## Aedes aegypti Acetyl-coa acetyltransferase, mitochondrial (acetoacetyl-coa thiolase) (5568202)

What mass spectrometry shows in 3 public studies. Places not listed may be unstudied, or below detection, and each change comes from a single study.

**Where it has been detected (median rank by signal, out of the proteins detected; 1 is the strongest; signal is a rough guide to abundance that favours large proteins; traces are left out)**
Aag-2 cells — #240 of 1400 (1 study)
Aag-2 cells (Aedes aegypti with Chikungunya virus) — #260 of 1300 (1 study)
adult female — #180 of 450 (1 study)
larva — #250 of 860 (1 study)
testis (Aedes aegypti with Wolbachia pipientis) — #500 of 2400 (1 study)

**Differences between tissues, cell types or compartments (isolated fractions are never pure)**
early embryo vs testis, in Aedes aegypti: 8-fold lower (n=3)